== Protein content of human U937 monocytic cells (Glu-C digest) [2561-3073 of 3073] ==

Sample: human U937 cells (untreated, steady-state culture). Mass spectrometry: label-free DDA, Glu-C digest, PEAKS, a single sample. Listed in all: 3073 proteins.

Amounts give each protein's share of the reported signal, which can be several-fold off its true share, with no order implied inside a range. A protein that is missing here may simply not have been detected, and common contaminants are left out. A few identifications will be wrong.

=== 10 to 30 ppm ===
gene_name	protein_name
ANO10	Anoctamin-10
BLM	RecQ-like DNA helicase BLM
CAPN1	Calpain-1 catalytic subunit
CHST14	Carbohydrate sulfotransferase 14
EMB	Embigin
FHIP2A	FHF complex subunit HOOK interacting protein 2A
GNL1	Guanine nucleotide-binding protein-like 1
GNPAT	Dihydroxyacetone phosphate acyltransferase
GPN3	GPN-loop GTPase 3
H6PD	GDH/6PGL endoplasmic bifunctional protein
MRFAP1	MORF4 family-associated protein 1
NOTCH2	Neurogenic locus notch homolog protein 2
RBX1	E3 ubiquitin-protein ligase RBX1
RPRD1B	Regulation of nuclear pre-mRNA domain-containing protein 1B
SCYL3	Protein-associating with the carboxyl-terminal domain of ezrin
STING1	Stimulator of interferon genes protein
UBE2J2	Ubiquitin-conjugating enzyme E2 J2
USF1	Upstream stimulatory factor 1
YTHDC1	YTH domain-containing protein 1

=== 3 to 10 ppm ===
gene	name
ABCD1	ATP-binding cassette sub-family D member 1
ABCF2	ATP-binding cassette sub-family F member 2
ABL1	Tyrosine-protein kinase ABL1
ABRAXAS1	BRCA1-A complex subunit Abraxas 1
ACBD6	Acyl-CoA-binding domain-containing protein 6
ACD	Adrenocortical dysplasia protein homolog
ACOT9	Acyl-coenzyme A thioesterase 9, mitochondrial
ACP3	Prostatic acid phosphatase
ACYP1	Acylphosphatase-1
ADA2	Adenosine deaminase 2
ADAM10	Disintegrin and metalloproteinase domain-containing protein 10
ADD3	Gamma-adducin
ADNP	Activity-dependent neuroprotector homeobox protein
ADO	2-aminoethanethiol dioxygenase
AFTPH	Aftiphilin
AKT1S1	Proline-rich AKT1 substrate 1
ALAD	Delta-aminolevulinic acid dehydratase
ALAS1	5-aminolevulinate synthase, non-specific, mitochondrial
ALCAM	CD166 antigen
ALYREF	THO complex subunit 4
AMBRA1	Activating molecule in BECN1-regulated autophagy protein 1
AMDHD2	N-acetylglucosamine-6-phosphate deacetylase
AMER1	APC membrane recruitment protein 1
ANKRD24	Ankyrin repeat domain-containing protein 24
ANKRD44	Serine/threonine-protein phosphatase 6 regulatory ankyrin repeat subunit B
ANLN	Anillin
AP3D1	AP-3 complex subunit delta-1
APC	Adenomatous polyposis coli protein
ARHGAP18	Rho GTPase-activating protein 18
ARL2BP	ADP-ribosylation factor-like protein 2-binding protein
ARMT1	Damage-control phosphatase ARMT1
ASPSCR1	Tether containing UBX domain for GLUT4
ATP6AP2	Renin receptor
ATP6V0D1	V-type proton ATPase subunit d 1
ATP8B4	Probable phospholipid-transporting ATPase IM
ATPAF2	ATP synthase mitochondrial F1 complex assembly factor 2
AURKA	Aurora kinase A
BAG4	BAG family molecular chaperone regulator 4
BAP1	Ubiquitin carboxyl-terminal hydrolase BAP1
BAZ2A	Bromodomain adjacent to zinc finger domain protein 2A
BCAT1	Branched-chain-amino-acid aminotransferase, cytosolic
BCKDHB	2-oxoisovalerate dehydrogenase subunit beta, mitochondrial
BICD1	Protein bicaudal D homolog 1
BICD2	Protein bicaudal D homolog 2
BPHL	Serine hydrolase BPHL
BRF1	Transcription factor IIIB 90 kDa subunit
C1orf198	Uncharacterized protein C1orf198
C2orf69	Mitochondrial protein C2orf69
C9orf85	Uncharacterized protein C9orf85
CACTIN	Splicing factor Cactin
CAMSAP1	Calmodulin-regulated spectrin-associated protein 1
CARD9	Caspase recruitment domain-containing protein 9
CARS1	Cysteine--tRNA ligase, cytoplasmic
CASP4	Caspase-4
CBFB	Core-binding factor subunit beta
CBS	Cystathionine beta-synthase
CBSL	Cystathionine beta-synthase-like protein
CCDC117	Coiled-coil domain-containing protein 117
CCDC59	Thyroid transcription factor 1-associated protein 26
CCM2	Cerebral cavernous malformations 2 protein
CCNK	Cyclin-K
CCS	Copper chaperone for superoxide dismutase
CD300LF	CMRF35-like molecule 1
CD69	Early activation antigen CD69
CD99L2	CD99 antigen-like protein 2
CDAN1	Codanin-1
CDC40	Pre-mRNA-processing factor 17
CDCA8	Borealin
CDKN2AIPNL	CDKN2AIP N-terminal-like protein
CEP41	Centrosomal protein of 41 kDa
CETN3	Centrin-3
CGAS	Cyclic GMP-AMP synthase
CHAF1A	Chromatin assembly factor 1 subunit A
CHCHD6	MICOS complex subunit MIC25
CHD1L	Chromodomain-helicase-DNA-binding protein 1-like
CHEK2	Serine/threonine-protein kinase Chk2
CHMP1B	Charged multivesicular body protein 1b
CHMP7	Charged multivesicular body protein 7
CIB1	Calcium and integrin-binding protein 1
CLEC2B	C-type lectin domain family 2 member B
CLN5	Bis(monoacylglycero)phosphate synthase CLN5
CLSPN	Claspin
CLYBL	Citramalyl-CoA lyase, mitochondrial
CMSS1	Protein CMSS1
CNDP2	Cytosolic non-specific dipeptidase
CNOT1	CCR4-NOT transcription complex subunit 1
CNPY4	Protein canopy homolog 4
CNST	Consortin
CNTRL	Centriolin
COG1	Conserved oligomeric Golgi complex subunit 1
COG2	Conserved oligomeric Golgi complex subunit 2
COG7	Conserved oligomeric Golgi complex subunit 7
COG8	Conserved oligomeric Golgi complex subunit 8
COMMD6	COMM domain-containing protein 6
COPS9	COP9 signalosome complex subunit 9
CTBS	Di-N-acetylchitobiase
CTIF	CBP80/20-dependent translation initiation factor
CTR9	RNA polymerase-associated protein CTR9 homolog
CUL2	Cullin-2
CXorf38	Uncharacterized protein CXorf38
DAG1	Dystroglycan 1
DCP1A	mRNA-decapping enzyme 1A
DCUN1D1	DCN1-like protein 1
DDX17	Probable ATP-dependent RNA helicase DDX17
DERA	Deoxyribose-phosphate aldolase
DGCR8	Microprocessor complex subunit DGCR8
DGKQ	Diacylglycerol kinase theta
DHFR	Dihydrofolate reductase
DHPS	Deoxyhypusine synthase
DHX40	Probable ATP-dependent RNA helicase DHX40
DHX8	ATP-dependent RNA helicase DHX8
DOCK5	Dedicator of cytokinesis protein 5
DPH2	2-(3-amino-3-carboxypropyl)histidine synthase subunit 2
DRG2	Developmentally-regulated GTP-binding protein 2
DTNBP1	Dysbindin
DYNLL2	Dynein light chain 2, cytoplasmic
DYNLT3	Dynein light chain Tctex-type 3
EDEM3	ER degradation-enhancing alpha-mannosidase-like protein 3
EEPD1	Endonuclease/exonuclease/phosphatase family domain-containing protein 1
EHMT1	Histone-lysine N-methyltransferase EHMT1
EIF1B	Eukaryotic translation initiation factor 1b
EIF2AK4	eIF-2-alpha kinase GCN2
ENO3	Beta-enolase
EP400	E1A-binding protein p400
EPPK1	Epiplakin
ERCC5	DNA excision repair protein ERCC-5
ERI3	ERI1 exoribonuclease 3
ESCO1	N-acetyltransferase ESCO1
EXOC1	Exocyst complex component 1
EXOC4	Exocyst complex component 4
EXOC7	Exocyst complex component 7
EXOSC7	Exosome complex component RRP42
EYA3	Protein phosphatase EYA3
FAHD2A	Oxaloacetate tautomerase FAHD2A, mitochondrial
FAM32A	Protein FAM32A
FAM76B	Protein FAM76B
FBXO22	F-box only protein 22
FCER2	Low affinity immunoglobulin epsilon Fc receptor
FCGR1A	High affinity immunoglobulin gamma Fc receptor I
FCGR2A	Low affinity immunoglobulin gamma Fc region receptor II-a
FCHO1	F-BAR domain only protein 1
FLAD1	FAD synthase
FLYWCH1	FLYWCH-type zinc finger-containing protein 1
FNDC3B	Fibronectin type III domain-containing protein 3B
FRA10AC1	Protein FRA10AC1
FTL	Ferritin light chain
FUCA2	Plasma alpha-L-fucosidase
GAMT	Guanidinoacetate N-methyltransferase
GATAD1	GATA zinc finger domain-containing protein 1
GBP4	Guanylate-binding protein 4
GCC2	GRIP and coiled-coil domain-containing protein 2
GCHFR	GTP cyclohydrolase 1 feedback regulatory protein
GFER	FAD-linked sulfhydryl oxidase ALR
GGNBP2	Gametogenetin-binding protein 2
GHDC	GH3 domain-containing protein
GID8	Glucose-induced degradation protein 8 homolog
GINS1	DNA replication complex GINS protein PSF1
GLS	Glutaminase kidney isoform, mitochondrial
GLYR1	Cytokine-like nuclear factor N-PAC
GMDS	GDP-mannose 4,6 dehydratase
GMIP	GEM-interacting protein
GOLGA8N	Golgin subfamily A member 8N
GOSR1	Golgi SNAP receptor complex member 1
GOT1	Aspartate aminotransferase, cytoplasmic
GPT2	Alanine aminotransferase 2
GSTCD	Glutathione S-transferase C-terminal domain-containing protein
GYS1	Glycogen [starch] synthase, muscle
HAUS2	HAUS augmin-like complex subunit 2
HDAC3	Histone deacetylase 3
HDAC8	Histone deacetylase 8
HDHD5	Haloacid dehalogenase-like hydrolase domain-containing 5
HINT2	Adenosine 5'-monophosphoramidase HINT2
HMBS	Porphobilinogen deaminase
HMMR	Hyaluronan mediated motility receptor
HNRNPC	Heterogeneous nuclear ribonucleoproteins C1/C2
HOXD9	Homeobox protein Hox-D9
HPCAL1	Hippocalcin-like protein 1
HSPBP1	Hsp70-binding protein 1
HSPG2	Basement membrane-specific heparan sulfate proteoglycan core protein
IFT57	Intraflagellar transport protein 57 homolog
IGF1R	Insulin-like growth factor 1 receptor
IGFBP2	Insulin-like growth factor-binding protein 2
IGSF8	Immunoglobulin superfamily member 8
IKBIP	Inhibitor of nuclear factor kappa-B kinase-interacting protein
IKZF1	DNA-binding protein Ikaros
IL18R1	Interleukin-18 receptor 1
INTS10	Integrator complex subunit 10
INTS11	Integrator complex subunit 11
IRAK1	Interleukin-1 receptor-associated kinase 1
IRAK4	Interleukin-1 receptor-associated kinase 4
IRX5	Iroquois-class homeodomain protein IRX-5
ITGA6	Integrin alpha-6
ITM2B	Integral membrane protein 2B
IVD	Isovaleryl-CoA dehydrogenase, mitochondrial
KANSL3	KAT8 regulatory NSL complex subunit 3
KIF21B	Kinesin-like protein KIF21B
KIFC1	Kinesin-like protein KIFC1
KIN	DNA/RNA-binding protein KIN17
KLF13	Krueppel-like factor 13
KNL1	Outer kinetochore KNL1 complex subunit KNL1
KPNA1	Importin subunit alpha-5
KTN1	Kinectin
LAMTOR4	Ragulator complex protein LAMTOR4
LANCL1	Glutathione S-transferase LANCL1
LANCL2	LanC-like protein 2
LDAH	Lipid droplet-associated hydrolase
LENG1	Leukocyte receptor cluster member 1
LIN7C	Protein lin-7 homolog C
LRCH1	Leucine-rich repeat and calponin homology domain-containing protein 1
LRRC42	Leucine-rich repeat-containing protein 42
LRWD1	Leucine-rich repeat and WD repeat-containing protein 1
LYRM7	Complex III assembly factor LYRM7
LYST	Lysosomal-trafficking regulator
MAD1L1	Mitotic spindle assembly checkpoint protein MAD1
MANBA	Beta-mannosidase
MAP2K7	Dual specificity mitogen-activated protein kinase kinase 7
MAPK8	Mitogen-activated protein kinase 8
MAX	Protein max
MBP	Myelin basic protein
MCM3	DNA replication licensing factor MCM3
MCM8	DNA helicase MCM8
MED12	Mediator of RNA polymerase II transcription subunit 12
MED13	Mediator of RNA polymerase II transcription subunit 13
MED20	Mediator of RNA polymerase II transcription subunit 20
MED4	Mediator of RNA polymerase II transcription subunit 4
MELTF	Melanotransferrin
METTL1	tRNA (guanine-N(7)-)-methyltransferase
MGAT5	Alpha-1,6-mannosylglycoprotein 6-beta-N-acetylglucosaminyltransferase A
MGME1	Mitochondrial genome maintenance exonuclease 1
Mgu	Uroporphyrinogen-III synthase
MIDEAS	Mitotic deacetylase-associated SANT domain protein
MNAT1	CDK-activating kinase assembly factor MAT1
MOB3A	MOB kinase activator 3A
MOB4	MOB-like protein phocein
MORF4L1	Mortality factor 4-like protein 1
MPP7	MAGUK p55 subfamily member 7
MPRIP	Myosin phosphatase Rho-interacting protein
MPZL1	Myelin protein zero-like protein 1
MRM1	rRNA methyltransferase 1, mitochondrial
MRPL17	Large ribosomal subunit protein bL17m
MRPL39	Large ribosomal subunit protein mL39
MRPL45	Large ribosomal subunit protein mL45
MRPS23	Small ribosomal subunit protein mS23
MRPS7	Small ribosomal subunit protein uS7m
MRPS9	Small ribosomal subunit protein uS9m
MSL1	Male-specific lethal 1 homolog
MTA3	Metastasis-associated protein MTA3
MTFR2	Mitochondrial fission regulator 2
MTMR1	Phosphatidylinositol-3-phosphate phosphatase MTMR1
MTR	Methionine synthase
MTRES1	Mitochondrial transcription rescue factor 1
MVD	Diphosphomevalonate decarboxylase
MVK	Mevalonate kinase
MYO18A	Unconventional myosin-XVIIIa
N4BP1	NEDD4-binding protein 1
NAA25	N-alpha-acetyltransferase 25, NatB auxiliary subunit
NAA50	N-alpha-acetyltransferase 50
NAXE	NAD(P)H-hydrate epimerase
NBAS	NBAS subunit of NRZ tethering complex
NCSTN	Nicastrin
NDRG1	Protein NDRG1
NDRG3	Protein NDRG3
NDUFA7	NADH dehydrogenase [ubiquinone] 1 alpha subcomplex subunit 7
NDUFAF7	Protein arginine methyltransferase NDUFAF7, mitochondrial
NDUFS2	NADH dehydrogenase [ubiquinone] iron-sulfur protein 2, mitochondrial
NEDD1	Protein NEDD1
NEK7	Serine/threonine-protein kinase Nek7
NEMF	Ribosome quality control complex subunit NEMF
NFAT5	Nuclear factor of activated T-cells 5
NIPSNAP2	Protein NipSnap homolog 2
NOL10	Nucleolar protein 10
NPTXR	Neuronal pentraxin receptor
NRBF2	Nuclear receptor-binding factor 2
NRDE2	Nuclear exosome regulator NRDE2
NSRP1	Nuclear speckle splicing regulatory protein 1
NSUN5	28S rRNA (cytosine-C(5))-methyltransferase
NUB1	NEDD8 ultimate buster 1
NUBP2	Cytosolic Fe-S cluster assembly factor NUBP2
NUCB1	Nucleobindin-1
NUDT15	Nucleotide triphosphate diphosphatase NUDT15
NUDT2	Bis(5'-nucleosyl)-tetraphosphatase [asymmetrical]
NUP85	Nuclear pore complex protein Nup85
NXN	Nucleoredoxin
OAS3	2'-5'-oligoadenylate synthase 3
OBI1	ORC ubiquitin ligase 1
OGT	UDP-N-acetylglucosamine--peptide N-acetylglucosaminyltransferase 110 kDa subunit
ORC2	Origin recognition complex subunit 2
ORC4	Origin recognition complex subunit 4
P2RY8	S-geranylgeranyl-glutathione receptor P2RY8
PAPOLA	Poly(A) polymerase alpha
PARN	Poly(A)-specific ribonuclease PARN
PCYT1A	Choline-phosphate cytidylyltransferase A
PDCD2L	Programmed cell death protein 2-like
PDE6D	Retinal rod rhodopsin-sensitive cGMP 3',5'-cyclic phosphodiesterase subunit delta
PDP1	[Pyruvate dehydrogenase [acetyl-transferring]]-phosphatase 1, mitochondrial
PHKB	Phosphorylase b kinase regulatory subunit beta
PHRF1	PHD and RING finger domain-containing protein 1
PIEZO1	Piezo-type mechanosensitive ion channel component 1
PIK3C3	Phosphatidylinositol 3-kinase catalytic subunit type 3
PIKFYVE	1-phosphatidylinositol 3-phosphate 5-kinase
PJA2	E3 ubiquitin-protein ligase Praja-2
PLEKHF1	Pleckstrin homology domain-containing family F member 1
PLOD1	Procollagen-lysine,2-oxoglutarate 5-dioxygenase 1
PML	Protein PML
PNKD	Probable thioesterase PNKD
POLA2	DNA polymerase alpha subunit B
POLDIP3	Polymerase delta-interacting protein 3
POLE	DNA polymerase epsilon catalytic subunit A
POLG	DNA polymerase subunit gamma-1
POLR2E	DNA-directed RNA polymerases I, II, and III subunit RPABC1
POU2F1	POU domain, class 2, transcription factor 1
PPCDC	Phosphopantothenoylcysteine decarboxylase
PPM1F	Protein phosphatase 1F
PPP1R3D	Protein phosphatase 1 regulatory subunit 3D
PPP2R1B	Serine/threonine-protein phosphatase 2A 65 kDa regulatory subunit A beta isoform
PPP2R5A	Serine/threonine-protein phosphatase 2A 56 kDa regulatory subunit alpha isoform
PPP4R3A	Serine/threonine-protein phosphatase 4 regulatory subunit 3A
PPP6R1	Serine/threonine-protein phosphatase 6 regulatory subunit 1
PRAG1	Inactive tyrosine-protein kinase PRAG1
PRKACA	cAMP-dependent protein kinase catalytic subunit alpha
PRPF18	Pre-mRNA-splicing factor 18
PRPF38A	Pre-mRNA-splicing factor 38A
PRPF39	Pre-mRNA-processing factor 39
PRR12	Proline-rich protein 12
PRUNE1	Exopolyphosphatase PRUNE1
PSME4	Proteasome activator complex subunit 4
PSRC1	Proline/serine-rich coiled-coil protein 1
PTCD3	Small ribosomal subunit protein mS39
PTPN23	Tyrosine-protein phosphatase non-receptor type 23
PUDP	Pseudouridine-5'-phosphatase
PVR	Poliovirus receptor
PWP2	Periodic tryptophan protein 2 homolog
QKI	KH domain-containing RNA-binding protein QKI
QSOX1	Sulfhydryl oxidase 1
R3HCC1L	Coiled-coil domain-containing protein R3HCC1L
RAB21	Ras-related protein Rab-21
RABEPK	Rab9 effector protein with kelch motifs
RAD54L2	Helicase ARIP4
RAD9A	Cell cycle checkpoint control protein RAD9A
RAP1GAP2	Rap1 GTPase-activating protein 2
RAP2C	Ras-related protein Rap-2c
RASA3	Ras GTPase-activating protein 3
RBM34	RNA-binding protein 34
RCOR3	REST corepressor 3
REPS1	RalBP1-associated Eps domain-containing protein 1
RESF1	Retroelement silencing factor 1
RETREG3	Reticulophagy regulator 3
REXO5	RNA exonuclease 5
RFXAP	Regulatory factor X-associated protein
RGS10	Regulator of G-protein signaling 10
RHOC	Rho-related GTP-binding protein RhoC
RHOT2	Mitochondrial Rho GTPase 2
RIOK1	Serine/threonine-protein kinase RIO1
RIOK2	Serine/threonine-protein kinase RIO2
RIOK3	Serine/threonine-protein kinase RIO3
RMDN3	Regulator of microtubule dynamics protein 3
RMI2	RecQ-mediated genome instability protein 2
RMND1	Required for meiotic nuclear division protein 1 homolog
RMND5A	E3 ubiquitin-protein transferase RMND5A
RNASEH2A	Ribonuclease H2 subunit A
RNF170	E3 ubiquitin-protein ligase RNF170
RNF181	E3 ubiquitin-protein ligase RNF181
RNF25	E3 ubiquitin-protein ligase RNF25
RPP14	Ribonuclease P protein subunit p14
RPUSD3	Mitochondrial mRNA pseudouridine synthase RPUSD3
RRM2	Ribonucleoside-diphosphate reductase subunit M2
RRP15	RRP15-like protein
SACS	Sacsin
SAMD4B	Protein Smaug homolog 2
SASS6	Spindle assembly abnormal protein 6 homolog
SCAF1	Splicing factor, arginine/serine-rich 19
SCFD2	Sec1 family domain-containing protein 2
SCPEP1	Retinoid-inducible serine carboxypeptidase
SDK1	Protein sidekick-1
SEC11C	Signal peptidase complex catalytic subunit SEC11C
SEC23A	Protein transport protein Sec23A
SEC24A	Protein transport protein Sec24A
SEC24B	Protein transport protein Sec24B
SEC31A	Protein transport protein Sec31A
SERGEF	Secretion-regulating guanine nucleotide exchange factor
SETDB2	Histone-lysine N-methyltransferase SETDB2
SFXN3	Sideroflexin-3
SH3BP1	SH3 domain-binding protein 1
SHPRH	E3 ubiquitin-protein ligase SHPRH
SIGLEC7	Sialic acid-binding Ig-like lectin 7
SIL1	Nucleotide exchange factor SIL1
SIPA1	Signal-induced proliferation-associated protein 1
SKIC2	Superkiller complex protein 2
SLC25A10	Mitochondrial dicarboxylate carrier
SLC25A3	Solute carrier family 25 member 3
SLC2A3	Solute carrier family 2, facilitated glucose transporter member 3
SLC39A10	Zinc transporter ZIP10
SLC39A14	Metal cation symporter ZIP14
SLC39A6	Zinc transporter ZIP6
SLC3A2	Amino acid transporter heavy chain SLC3A2
SLC43A3	Equilibrative nucleobase transporter 1
SLC5A3	Sodium/myo-inositol cotransporter
SLC7A1	High affinity cationic amino acid transporter 1
SLFN11	Schlafen family member 11
SMARCA4	SWI/SNF-related matrix-associated actin-dependent regulator of chromatin subfamily A member 4
SMARCD1	SWI/SNF-related matrix-associated actin-dependent regulator of chromatin subfamily D member 1
SMYD3	Histone-lysine N-methyltransferase SMYD3
SNX17	Sorting nexin-17
SNX2	Sorting nexin-2
SPATS2	Spermatogenesis-associated serine-rich protein 2
SPG7	Mitochondrial inner membrane m-AAA protease component paraplegin
SPRYD4	SPRY domain-containing protein 4
SPTBN1	Spectrin beta chain, non-erythrocytic 1
SRCAP	Helicase SRCAP
SRGN	Serglycin
SRPRB	Signal recognition particle receptor subunit beta
STAG1	Cohesin subunit SA-1
STARD3	StAR-related lipid transfer protein 3
STAT2	Signal transducer and activator of transcription 2
STAU2	Double-stranded RNA-binding protein Staufen homolog 2
STT3B	Dolichyl-diphosphooligosaccharide--protein glycosyltransferase subunit STT3B
STX12	Syntaxin-12
STX18	Syntaxin-18
SUGP1	SURP and G-patch domain-containing protein 1
SUPV3L1	ATP-dependent RNA helicase SUPV3L1, mitochondrial
SYNGR2	Synaptogyrin-2
TACO1	Translational activator of cytochrome c oxidase 1
TAP1	Antigen peptide transporter 1
TBC1D2B	TBC1 domain family member 2B
TBL3	Transducin beta-like protein 3
TCAF1	TRPM8 channel-associated factor 1
TERF2	Telomeric repeat-binding factor 2
TIMELESS	Protein timeless homolog
TIMM10B	Mitochondrial import inner membrane translocase subunit Tim10 B
TJP2	Tight junction protein 2
TK1	Thymidine kinase, cytosolic
TM7SF3	Transmembrane 7 superfamily member 3
TMED8	Protein TMED8
TMEM214	Transmembrane protein 214
TMT1A	Thiol S-methyltransferase TMT1A
TOLLIP	Toll-interacting protein
TONSL	Tonsoku-like protein
TOPBP1	DNA topoisomerase 2-binding protein 1
TPMT	Thiopurine S-methyltransferase
TRAPPC5	Trafficking protein particle complex subunit 5
TRIM23	E3 ubiquitin-protein ligase TRIM23
TRIM38	E3 ubiquitin-protein ligase TRIM38
TRIP10	Cdc42-interacting protein 4
TRIT1	tRNA dimethylallyltransferase
TRMT10A	tRNA methyltransferase 10 homolog A
TRMT2A	tRNA (uracil-5-)-methyltransferase homolog A
TSC22D1	TSC22 domain family protein 1
TSPOAP1	Peripheral-type benzodiazepine receptor-associated protein 1
TTC19	Tetratricopeptide repeat protein 19, mitochondrial
TTC5	Tetratricopeptide repeat protein 5
TTC9C	Tetratricopeptide repeat protein 9C
TTF1	Transcription termination factor 1
TTI2	TELO2-interacting protein 2
TUBGCP4	Gamma-tubulin complex component 4
TUT4	Terminal uridylyltransferase 4
TXNRD2	Thioredoxin reductase 2, mitochondrial
UBE2F	NEDD8-conjugating enzyme UBE2F
UBE2V1	Ubiquitin-conjugating enzyme E2 variant 1
UBLCP1	Ubiquitin-like domain-containing CTD phosphatase 1
UBXN6	UBX domain-containing protein 6
UCK2	Uridine-cytidine kinase 2
UQCC1	Ubiquinol-cytochrome c reductase complex assembly factor 1
USP28	Ubiquitin carboxyl-terminal hydrolase 28
USP36	Ubiquitin carboxyl-terminal hydrolase 36
USP4	Ubiquitin carboxyl-terminal hydrolase 4
VPS37C	Vacuolar protein sorting-associated protein 37C
VPS52	Vacuolar protein sorting-associated protein 52 homolog
VRK2	Serine/threonine-protein kinase VRK2
VRK3	Serine/threonine-protein kinase VRK3
WARS2	Tryptophan--tRNA ligase, mitochondrial
WASHC5	WASH complex subunit 5
WDFY2	WD repeat and FYVE domain-containing protein 2
WDFY4	WD repeat- and FYVE domain-containing protein 4
WDR75	WD repeat-containing protein 75
WDR76	WD repeat-containing protein 76
ZBTB11	Zinc finger and BTB domain-containing protein 11
ZBTB17	Zinc finger and BTB domain-containing protein 17
ZBTB33	Transcriptional regulator Kaiso
ZC3H13	Zinc finger CCCH domain-containing protein 13
ZC3HC1	Zinc finger C3HC-type protein 1
ZFAND6	AN1-type zinc finger protein 6
ZFC3H1	Zinc finger C3H1 domain-containing protein
ZMYM2	Zinc finger MYM-type protein 2
ZNF131	Zinc finger protein 131
ZNF292	Zinc finger protein 292
ZNF503	Zinc finger protein 503
ZNF658	Zinc finger protein 658
ZNF800	Zinc finger protein 800
ZNHIT6	Box C/D snoRNA protein 1
ZZZ3	ZZ-type zinc finger-containing protein 3

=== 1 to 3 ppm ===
gene	protein
FUCA1	Tissue alpha-L-fucosidase
HK3	Hexokinase-3
RALBP1	RalA-binding protein 1

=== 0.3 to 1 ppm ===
symbol	name
WDR62	WD repeat-containing protein 62